tmk Thymidylate kinase in Streptococcus pneumoniae

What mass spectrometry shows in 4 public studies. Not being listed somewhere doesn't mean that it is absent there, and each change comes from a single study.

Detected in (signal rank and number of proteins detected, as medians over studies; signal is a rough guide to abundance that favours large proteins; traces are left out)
• cultured cells  rank 590 of 1100 (4 studies, 560 to 710)

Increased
• RPMI with glucose vs serum [cultures of Streptococcus pneumoniae strain 4559]: 1.6× (n=6)
• RPMI with galactose vs serum [cultures of Streptococcus pneumoniae strain 4559]: 1.6× (n=6)
• RPMI with glucose vs serum [cultures of Streptococcus pneumoniae strain 947]: 2× (n=6)
• RPMI with galactose vs serum [cultures of Streptococcus pneumoniae strain 947]: 1.9× (n=6)